## polr2d DNA-directed RNA polymerase II subunit 2d in Danio rerio

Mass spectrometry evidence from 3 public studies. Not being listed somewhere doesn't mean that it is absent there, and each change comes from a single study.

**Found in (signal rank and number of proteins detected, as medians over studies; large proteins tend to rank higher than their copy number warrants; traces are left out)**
  endothelial cells — no. 390 of 2000 (1 study)
  larval trunk — no. 1300 of 5700 (1 study)
  larva — no. 4100 of 6000 (1 study)